## A0A287PHD3 (Uncharacterized protein) in Hordeum vulgare

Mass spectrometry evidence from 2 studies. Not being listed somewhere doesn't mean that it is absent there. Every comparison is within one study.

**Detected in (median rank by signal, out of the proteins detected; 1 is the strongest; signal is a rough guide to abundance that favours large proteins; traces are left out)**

root; rank 840 of 1900 (1 study)
shoot; rank 1000 of 1800 (1 study)
root tip; rank 1900 of 3900 (1 study)